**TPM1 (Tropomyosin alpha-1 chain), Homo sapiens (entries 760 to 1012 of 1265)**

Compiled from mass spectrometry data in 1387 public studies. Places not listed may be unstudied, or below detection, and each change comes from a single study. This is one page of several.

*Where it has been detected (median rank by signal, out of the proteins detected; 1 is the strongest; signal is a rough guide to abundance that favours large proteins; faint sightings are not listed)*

  memory T cells; #3800 of 5500 (1 study)
  KG-1 cells; #4000 of 6000 (1 study)
  KG-1a cells; #4000 of 6000 (1 study)
  OCI-AML2 cells; #4000 of 6100 (1 study)
  MM.1S cells; #4600 of 7600 (2 studies, 4200 to 5000)
  lymphoma cell lines; #5300 of 9100 (1 study)
  OCI-Ly1 cells; #5100 of 7900 (1 study)
  HMy2.C1R cells; #5200 of 7700 (1 study)
  SK-MEL-28 cells; #6600 of 11000 (1 study)

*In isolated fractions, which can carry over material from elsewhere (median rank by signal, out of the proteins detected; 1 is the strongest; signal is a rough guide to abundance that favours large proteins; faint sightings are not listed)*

  aorta, anion exchange early peak; #7 of 1200 (1 study)
  iPSC-derived cardiomyocytes, culture medium; #19 of 1500 (1 study)
  atherosclerotic plaque, culture medium; #11 of 470 (1 study)
  ASC52telo cells, extracellular vesicles; #33 of 3700 (1 study)
  endothelial cell-pericyte junctions, cell-cell junctions; #17 of 630 (1 study)
  stem cells from human exfoliated deciduous teeth, culture medium; #32 of 2100 (1 study)
  BxPC-3 cells, culture medium; #39 of 2600 (1 study)
  A549 cells, nucleus; #31 of 1500 (1 study)
  liver, RIPA-insoluble fraction; #32 of 1600 (1 study)
  CD4+ T cells, cell surface; #20 of 420 (1 study)
  bone marrow mesenchymal stromal cells, culture medium; #44 of 1900 (1 study)
  induced pluripotent stem cells, culture medium; #42 of 1600 (1 study)
  cerebral cortex, microvessels; #90 of 6100 (1 study)
  left ventricle, extracellular matrix; #17 of 190 (1 study)
  iPSC-derived astrocytes, culture medium; #70 of 3100 (1 study)
  amniotic epithelial cells, culture medium; #38 of 890 (1 study)
  HUVEC, culture medium; #72 of 3100 (1 study)
  cancer-associated fibroblasts, culture medium; #83 of 4100 (1 study)
  cancer-associated myofibroblasts, culture medium; #43 of 1000 (1 study)
  HBEC34-KT cells, culture medium; #50 of 1400 (1 study)
  dental pulp stem cells, culture medium; #65 of 2300 (1 study)
  U-87 MG cells, histones; #25 of 320 (1 study)
  H1650 cells, culture medium; #41 of 730 (1 study)
  iPSC-derived cardiac fibroblast matrix, decellularized extracellular matrix; #120 of 5700 (1 study)
  HPDE cells, culture medium; #70 of 2000 (1 study)
  aorta, anion exchange late peak; #55 of 1200 (1 study)
  pancreatic ductal adenocarcinoma cells, secretome; #90 of 3100 (1 study)
  platelets, secretome; #71 of 1900 (1 study)
  aorta, whole extract; #58 of 1200 (1 study)
  N/TERT keratinocytes, culture medium; #47 of 740 (1 study)
  nasal epithelial cells, mucus; #110 of 4000 (1 study)
  3D bone model, culture medium; #87 of 2300 (1 study)
  myotubes, culture medium; #100 of 2500 (1 study)
  placenta, extracellular matrix; #68 of 1100 (1 study)
  OVCAR-8 cells, cell surface; #82 of 1300 (1 study)
  lung, soluble fraction; #110 of 2300 (1 study)
  hippocampus, lysis buffer extract; #150 of 4300 (1 study)
  hippocampus, RIPA buffer extract; #150 of 4200 (1 study)
  amniotic mesenchymal stem cells, culture medium; #72 of 970 (1 study)
  blood vessel organoids, secretome; #56 of 510 (1 study)
  bronchial epithelial cells, mucus; #160 of 4000 (1 study)
  brain, extracellular matrix; #99 of 1200 (1 study)
  RPE-1 cells, cell-derived extracellular matrix; #99 of 1200 (1 study)
  BJ fibroblasts, protein aggregates; #110 of 1500 (1 study)
  HCA2 fibroblasts, cytosol; #54 of 300 (1 study)
  glioblastoma cells, culture medium; #150 of 2400 (1 study)
  skeletal muscle, mitochondria-enriched fraction; #110 of 1100 (1 study)
  A549 cells, late endosomes (Homo sapiens with Influenza A virus); #280 of 7200 (1 study)
  cerebral cortex, synaptoneurosomes; #270 of 5400 (1 study)
  JEG-3 cells, extracellular vesicles (Homo sapiens with Zika virus); #150 of 1600 (1 study)
  blood plasma, extracellular vesicles; #170 of 2000 (4 studies, 110 to 240)
  spinal cord, synaptoneurosomes; #300 of 5500 (1 study)
  fibroblasts, cytosol; #320 of 6100 (1 study)
  bone marrow mesenchymal stem cells, culture medium; #120 of 870 (1 study)
  RPE1 cells, DNA-protein cross-links; #190 of 2200 (1 study)
  keratinocytes, culture medium; #160 of 1400 (2 studies, 94 to 220)
  aortic valve, core matrisome extract; #120 of 740 (1 study)
  WI-26 fibroblasts, culture medium; #190 of 2000 (1 study)
  red blood cells, membranes; #120 of 770 (2 studies, 92 to 160)
  adipose-derived mesenchymal stromal cells, culture medium; #270 of 3700 (2 studies, 210 to 340)
  fibroblasts, cytosol (Homo sapiens with Murine respirovirus); #350 of 5900 (1 study)
  vascular smooth muscle cells, extracellular matrix; #100 of 480 (1 study)
  IMR-90 cells, soluble fraction; #400 of 7100 (1 study)
  white matter, extracellular vesicles; #280 of 3500 (1 study)
  brain, total lysate; #160 of 1100 (1 study)
  foreskin fibroblasts, nucleus; #320 of 4500 (1 study)
  liver, RIPA-soluble fraction; #230 of 2200 (1 study)
  platelets, extracellular vesicles; #120 of 570 (2 studies, 41 to 190)
  engineered vascular tissue, ECM-enriched extract (guanidine); #450 of 7800 (1 study)
  MDA-MB-468 cells, culture medium; #250 of 2400 (1 study)
  skin fibroblasts, extracellular vesicles; #120 of 520 (1 study)
  red blood cells, membrane vesicles; #110 of 410 (1 study)
  LS1034 cells, culture medium; #420 of 5700 (1 study)
  frontal cortex, aggregate-depleted supernatant; #220 of 1500 (1 study)
  mesenchymal stromal cells, extracellular vesicles; #260 of 2200 (1 study)
  skin, cellular extract; #230 of 1500 (1 study)
  JEG-3 cells, extracellular vesicles; #240 of 1600 (1 study)
  breast cancer cell lines, culture medium; #230 of 1500 (1 study)
  pancreatic cancer stem cells, culture medium; #230 of 1400 (1 study)
  SW480 cells, culture medium; #450 of 5100 (1 study)
  blood plasma, depleted of abundant proteins; #340 of 3000 (3 studies, 200 to 550)
  pancreatic cancer cells, culture medium; #230 of 1300 (1 study)
  HEK293T cells, gel filtration complex fractions; #250 of 1500 (1 study)
  mesenchymal stem cells, culture medium; #200 of 950 (1 study)
  hemodialysis filter membrane eluate, eluate; #230 of 1000 (1 study)
  cerebral cortex, synaptosomes; #210 of 840 (1 study)
  dermis, salt-extractable matrix; #190 of 640 (1 study)
  Kelly cells, culture medium; #200 of 690 (1 study)
  SK-N-AS cells, plasma membrane; #500 of 4400 (1 study)
  glomerulus, extracellular matrix-enriched fraction; #250 of 1100 (1 study)
  frontal cortex, sarkosyl-insoluble fraction; #210 of 720 (1 study)
  lung cancer cell lines, culture medium; #500 of 4100 (1 study)
  NCI-H2081 cells, culture medium; #300 of 1400 (1 study)
  glioblastoma cells, mitochondria-associated membranes; #700 of 7500 (1 study)
  frontal cortex, high-speed pellet; #270 of 1100 (1 study)
  iPSC-derived motor neurons, synaptosomes; #480 of 3300 (1 study)
  stomach, ultrafiltrate below 10 kDa; #350 of 1700 (1 study)
  blood serum, depleted of abundant proteins; #280 of 1100 (1 study)
  N/TERT keratinocytes, cell surface; #460 of 2800 (1 study)
  liver, low-speed pellet; #530 of 3600 (1 study)
  neutrophils, cytosol; #350 of 1500 (1 study)
  U2OS cells, nucleus; #440 of 2300 (2 studies, 26 to 860)
  retina, lysis buffer extract; #610 of 4400 (1 study)
  SH-SY5Y cells, mitochondria; #500 of 3000 (1 study)
  IMR-90 cells, insoluble fraction; #790 of 7300 (1 study)
  kidney tubulointerstitium, extracellular matrix-enriched fraction; #370 of 1500 (1 study)
  blood, depleted of abundant proteins; #310 of 1100 (1 study)
  A549 cells, early endosomes (Homo sapiens with Influenza A virus); #820 of 7400 (1 study)
  DOK cells, migrasomes; #460 of 2300 (1 study)
  foreskin fibroblasts, cytoplasm; #770 of 5900 (1 study)
  16HBE14o- cells, microvesicles; #640 of 3800 (1 study)
  colorectal cancer cell lines, culture medium; #670 of 4100 (1 study)
  fibroblasts, nucleus; #860 of 6600 (1 study)
  fibroblasts, nucleus (Homo sapiens with Murine respirovirus); #860 of 6600 (1 study)
  MDA-MB-231 cells, membranes; #710 of 4300 (1 study)
  MDA-MB-231 cells, cytosol; #710 of 4200 (1 study)
  NCCIT cells, membranes; #680 of 3400 (1 study)
  HNSCC cell lines, culture medium; #650 of 3000 (1 study)
  MCF10A cells, extracellular vesicles; #540 of 2100 (1 study)
  urine, extracellular vesicles; #510 of 1700 (1 study)
  MDA-MB-231 cells, nucleus; #860 of 4600 (1 study)
  angular gyrus, sarkosyl-insoluble fraction; #800 of 4000 (1 study)
  NBL-S cells, plasma membrane; #880 of 4800 (1 study)
  engineered vascular tissue, soluble extract; #1200 of 8100 (1 study)
  brain, sarkosyl-insoluble fraction; #680 of 2500 (1 study)
  fibroblasts, mitochondria-enriched membranes; #800 of 3100 (1 study)
  HAP1 cells, nucleus; #730 of 2400 (1 study)
  16HBE14o- cells, microvesicles (Homo sapiens with Mycobacteroides abscessus); #1000 of 4500 (1 study)
  HEK293T cells, microsomes; #1100 of 5600 (1 study)
  Jurkat cells, extracellular vesicles; #1000 of 4600 (1 study)
  pancreatic cancer cell lines, culture medium; #1100 of 4100 (1 study)
  HEK293 cells, nucleoplasm; #1100 of 4000 (1 study)
  SH-SY5Y cells, plasma membrane; #1100 of 4600 (1 study)
  colorectal cancer organoids, culture medium; #1000 of 3700 (1 study)
  K562 cells, NP-40-soluble fraction; #1300 of 5400 (1 study)
  HEK293F cells, nucleus; #1300 of 5100 (1 study)
  kidney organoids, cellular fraction; #1200 of 4100 (1 study)
  fibroblasts, organelles (Homo sapiens with Murine respirovirus); #1800 of 6700 (1 study)

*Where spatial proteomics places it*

  cytosol; U2OS cells, HEK293 cells, SGBS adipocytes, SGBS preadipocytes, CFBE41o- cells, A549 cells
  actin cytoskeleton; U2OS cells

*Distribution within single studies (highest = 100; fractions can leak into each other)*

  kidney cancer cell lines 100, biliary tract cancer cell lines 86, urinary tract cancer cells 67, central nervous system cancer cell lines 54, down to haematopoietic and lymphoid cancer cell lines 8
  hCMEC/D3 cells crude membranes 100, hCMEC/D3 cells plasma membrane 98, HBMEC/ciB cells plasma membrane 29, HBMEC/ciB cells crude membranes 27
  HCC1187 cells 100, HCC1954 cells 76, MCF7 cells 61, SK-BR-3 cells 59, down to LCC2 cells 36
  CAL-51 cells 100, MDA-MB-157 cells 89, BT-20 cells 83, HCC1143 cells 70, down to HCC1419 cells 46
  induced pluripotent stem cells 100, neural progenitor cells 59, cortical neurons 6
  hepatic stellate cells 100, liver sinusoidal endothelial cells 3, hepatocytes 2
  foreskin fibroblasts 100, embryoid bodies 53, induced pluripotent stem cells 38
  foreskin fibroblasts 100, embryoid bodies 31, induced pluripotent stem cells 28
  induced pluripotent stem cells 100, RKO cells 20, HT-29 cells 18
  foreskin fibroblasts 100, embryoid bodies 91, embryonic stem cells 44
  foreskin fibroblasts 100, embryoid bodies 59, embryonic stem cells 28
  foreskin fibroblasts 100, embryoid bodies 88, embryonic stem cells 57
  ACHN cells 100, A-498 cells 55, Caki-1 cells 47, ECRF24 cells 15, down to Caki-2 cells 12
  HEL92.1.7 cells 100, SET-2 cells 94, UT-7 cells 93, U-937 cells 40, down to MM6 cells 12
  RPMI-7951 cells 100, SK-MEL-1 cells 10, G-361 cells 10, SH-4 cells 7, down to SK-MEL-3 cells 6
  COR-L24 cells 100, SU.86.86 cells 42, KYSE-270 cells 24, TT cells 21
  spinal cord 100, subplate 51, cerebellar white matter 49, striatum 35, down to lateral ganglionic eminence 13
  iPSC-derived endothelial cells 100, induced pluripotent stem cells 54, HUVEC 6
  fractions of trophectoderm stem cells: whole 100, extracellular vesicles 21
  SK-N-AS cells 100, CAL-33 cells 22, HEK293T cells 9, Jurkat cells 3
  stromal vascular fraction 100, white adipose tissue 82, adipocytes 12
  RPE1 cells 100, U2OS cells 44, HCT116 cells 13, HEK293T cells 9
  SNU-182 cells 100, PH5CH hepatocytes 35, SNU-387 cells 32, HLE cells 17, down to HuH-1 cells 2
  LPS141 cells 100, NCI-H1975 cells 30, MCF7 cells 29, SK-MEL-147 cells 23, down to Jurkat cells 5
  cancer-associated fibroblasts culture medium 100, lung cancer cell lines culture medium 29, colorectal cancer cell lines culture medium 19, pancreatic cancer cell lines culture medium 12
  SW1990 cells 100, PANC-1 cells 40, AsPC-1 cells 8, Panc 10.05 cells 8, down to MIA PaCa-2 cells 6
  A549 cells 100, GAMG cells 22, U2OS cells 4, MCF7 cells 4, down to RKO cells 1
  SNU-182 cells 100, PH5CH cells 35, SNU-387 cells 32, PH5CH-LTm cells 30, down to HuH-1 cells 2
  NCI-H23 cells culture medium 100, NCI-H1975 cells culture medium 55, NCI-H1437 cells culture medium 28
  pancreatic stellate cells 100, PANC-1 and stellate cell co-culture 41, PANC-1 cells 10
  pancreatic stellate cells 100, PANC-1 and stellate cell co-culture 25, PANC-1 cells 5
  KURAMOCHI cells 100, SK-OV-3 cells 36, JHOC-5 cells 24, IGROV1 cells 19, down to A2780 cells 4
  gastric tumor stroma 100, gastric tumor tissue immune cells 5, gastric tumor tissue 2
  BT-549 cells 100, MDA-MB-231 cells 46, MCF10A cells 43
  fractions of HEK293T cells: microsomes 100, whole 74, REEP5-positive ER membrane vesicles 46
  fractions of HEK293T cells: whole 100, microsomes 92, SEC61b-positive ER membrane vesicles 47
  fractions of aorta: anion exchange early peak 100, anion exchange late peak 6, whole extract 5
  fractions of MDA-MB-231 cells: large extracellular vesicles 100, motile vesicles 16, blebbisomes 9, small extracellular vesicles 3

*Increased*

  CR-1-31-B (10 nM, 36 h) vs DMSO [human A375 melanoma cells]: 1.8× (n=4)
  CR-1-31-B (10 nM, 36 h) vs DMSO [BRAF-inhibitor-resistant human A375R melanoma cells selected with PLX4032]: 2.1× (n=4)
  SARS-CoV-2 infection (24 h) vs mock [human A549-ACE2 cells]: 1.6× (n=4)
  doxycycline-induced EWSR1-FLI1 knockdown vs untreated [human A673 Ewing sarcoma cells with doxycycline-inducible EWSR1-FLI1 shRNA]: 3.2× (n=3)
  TGF-β1 (2 ng/ml, days 7-13) vs untreated, both at day 13 [primary human alveolar type 2 epithelial cells cultured in decellularized human lung slices (newly synthesized proteins)]: 2.9× (n=4)
  LPS (24 h) vs untreated [differentiated polarized monolayers of human ARPE-19 cells]: 1.4× (n=3)
  osteogenic induction for 14 days vs growth medium (day 0), mock control cells [human ASC/TERT1 adipose-derived mesenchymal stem cells carrying an empty vector]: 4.7× (n=3)
  osteogenic induction for 14 days vs growth medium (day 0), control shRNA cells [human ASC/TERT1 adipose-derived mesenchymal stem cells carrying a control shRNA vector]: 3.1× (n=3)
  activated platelet-rich plasma vs platelet-poor plasma [blood plasma fractions of elderly patients after depletion of abundant proteins]: 2.6× (n=32)
  BT-549 triple-negative breast cancer cells vs non-tumorigenic MCF-10A cells [human BT-549 breast cancer cells vs human MCF-10A breast epithelial cells]: 2.4× (n=9)
  subarachnoid hemorrhage vs control [cerebrospinal fluid from human patients]: 1.9× (n=4)
  colorectal cancer vs adenoma [colorectal carcinoma tissue vs colorectal adenoma tissue]: 1.7× (n=30)
  Plasmax vs DMEM culture medium [human CRL-1620 brain cancer cells]: 3.2× (n=3)
  Torin vs DMSO [cultured human cells (FamB set)]: 1.4× (n=4)
  3D bioreactor vs 2D plate culture, supermeres [conditioned medium of human DiFi colorectal cancer cells]: 2.5× (n=3)
  embryoid bodies vs iPSCs [embryoid bodies differentiated from human hi12 iPSCs vs human hi12 induced pluripotent stem cells]: 1.4× (n=3)
  embryoid body differentiation vs undifferentiated stem cells [embryoid bodies differentiated from human H9 embryonic stem cells vs human H9 embryonic stem cells]: 2× (n=3)
  embryoid body differentiation vs undifferentiated stem cells [embryoid bodies differentiated from human HS980 embryonic stem cells vs human HS980 embryonic stem cells]: 1.5× (n=3)
  orthochromatic stage vs polychromatophilic stage [FACS-sorted erythroid cells from in vitro differentiation of human CD34+ hematopoietic stem and progenitor cells]: 1.5× (n=4)
  Barrett's esophagus vs normal esophagus [esophageal biopsies from humans]: 4.2× (n=5)
  gefitinib-resistant HCC827/GR vs parental HCC827 [human HCC827 lung adenocarcinoma cells]: 3× (n=3)
  TGFB1 (10 ng/mL, 48 h) vs untreated [human HCCLM3 hepatocellular carcinoma cells]: 2.3× (n=3)
  MRPS27 knockout vs wild type [human HEK293 cells]: 1.8× (n=4)
  MRPS31 knockout vs wild type [human HEK293 cells]: 3.5× (n=4)
  COX6B1 knockout vs wild type [human HEK293 cells]: 2.2× (n=3)
  ATP5F1B knockout vs wild type [human HEK293 cells]: 7.2× (n=3)
  SDHA knockout vs control [human HEK293 cells]: 3.7× (n=3)
  MLN4924 (2 µM, 24 h) vs DMSO [human HEK293T cells]: 1.7× (n=3)
  chronic heat stress 39 °C for 4 days vs 37 °C, wild type [human HEK293T cells]: 2.1× (n=3)
  chronic heat stress 39 °C for 4 days vs 37 °C, Hsp90α knockout [human HEK293T cells]: 2.6× (n=3)
  chronic heat stress 39 °C for 4 days vs 37 °C, Hsp90β knockout [human HEK293T cells]: 2× (n=3)
  MLN4924 vs DMSO in cysteine-free medium [human HEK293T cells]: 1.6× (n=4)
  PNPLA3-I148M vs wild-type PNPLA3 [human Hep3B hepatoma cells with endogenous PNPLA3 (HiBiT-tagged)]: 1.6× (n=8)
  PNPLA3-I148M vs wild-type PNPLA3, both treated with oleic acid for 16 h [human Hep3B hepatoma cells with endogenous PNPLA3 (HiBiT-tagged)]: 1.6× (n=8)
  middle-dose deoxynivalenol vs DMSO vehicle [differentiated human HepaRG hepatocyte-like cells]: 1.8× (n=4)
  high-dose deoxynivalenol vs DMSO vehicle [differentiated human HepaRG hepatocyte-like cells]: 2.1× (n=4)
  testosterone, follistatin and myokine cocktail combined vs untreated [human embryonic stem cell-derived skeletal muscle myotubes (GENEA016 line) differentiated in culture]: 2.2× (n=3)
  follistatin vs untreated [human embryonic stem cell-derived skeletal muscle myotubes (GENEA016 line) differentiated in culture]: 3.6× (n=3)
  ionizing radiation-induced senescence vs proliferating cells [human hTERT RPE-1 retinal pigment epithelial cells]: 2.2× (n=4)
  induced hepatocytes vs iPSCs, both control [induced hepatocytes differentiated from human iPSCs in culture vs human induced pluripotent stem cells]: 1.9× (n=5)
  day 60 vs day 5 of maturation, wild type [human iPSC-derived cardiomyocytes]: 14× (n=3)
  day 60 vs day 5 of maturation, cTnC D65A mutant [human iPSC-derived cardiomyocytes]: 3.6× (n=3)
  day 17 of differentiation vs day 0 [human induced pluripotent stem cells differentiated into keratinocytes in culture]: 1.8× (n=5)
  day 7 of differentiation vs day 0 iPSCs [human Ff-I01 iPSCs differentiated into hepatocyte-like cells in 2D culture]: 1.4× (n=3)
  day 9 of differentiation vs day 0 iPSCs [human Ff-I01 iPSCs differentiated into hepatocyte-like cells in 2D culture]: 1.4× (n=3)
  day 11 of differentiation vs day 0 iPSCs [human Ff-I01 iPSCs differentiated into hepatocyte-like cells in 2D culture]: 1.7× (n=3)
  day 13 of differentiation vs day 0 iPSCs [human Ff-I01 iPSCs differentiated into hepatocyte-like cells in 2D culture]: 2.4× (n=3); this study has 2 more such comparisons
  chronic BRAF-inhibitor resistant vs parental, both DMSO-treated [human K029A melanoma cells]: 2.2× (n=3)
  pitavastatin plus GGPP vs pitavastatin alone, in BRAF-inhibitor resistant cells [human K029A melanoma cells]: 2× (n=3)
  heat shock (1 h recovery) vs mock shock [NP-40-soluble proteins of human K562 cells]: 1.5× (n=3)
  TGF-β1 (72 h) vs untreated [culture medium of human kidney PDGFRβ+ mesenchymal cells]: 1.3× (n=3)
  TGF-β1 (96 h) vs untreated [culture medium of human kidney PDGFRβ+ mesenchymal cells]: 1.5× (n=3)
  differentiation day 2 (48 h) vs proliferating myoblasts (day -1) [immortalized human KM155C25 skeletal muscle satellite cells]: 1.6× (n=3)
  differentiation day 3 (72 h) vs proliferating myoblasts (day -1) [immortalized human KM155C25 skeletal muscle satellite cells]: 3× (n=3)
  differentiation day 4 (96 h) vs proliferating myoblasts (day -1) [immortalized human KM155C25 skeletal muscle satellite cells]: 3.9× (n=3)
  severe alcohol-related hepatitis vs healthy liver [RIPA-soluble protein fraction of human liver tissue]: 4× (n=11)
  alcohol-related cirrhosis vs healthy liver [RIPA-soluble protein fraction of human liver tissue]: 2.9× (n=11)
  10 nM R1881 vs ethanol vehicle [human LNCaP cells grown in charcoal-stripped serum medium]: 3.7× (n=3)
  idiopathic pulmonary fibrosis vs control [lung tissue biopsies from adult patients]: 1.7× (n=11)
  TGF-β1 (10 days) vs untreated [human MCF10A cells]: 2.9× (n=2)
  FGF2 (24 h) vs control [human MCF-7 breast cancer cells]: 9.3× (n=3)
  FGF4 (24 h) vs control [human MCF-7 breast cancer cells]: 9.7× (n=3)
  long-term estrogen-deprived (LTED) vs parental, both serum-starved and unstimulated [human MCF7 breast cancer cells]: 3.2× (n=3)
  long-term estrogen-deprived (LTED) cells in their own estrogen-free medium vs parental cells in normal medium [human MCF7 breast cancer cells]: 2.1× (n=3)
  long-term estrogen deprivation vs parental regular medium [human MCF7 breast cancer cells]: 1.5× (n=3)
  palbociclib (7 days) vs DMSO, in serum-containing medium [human MDA-MB-231 breast cancer cells]: 2.1× (n=2)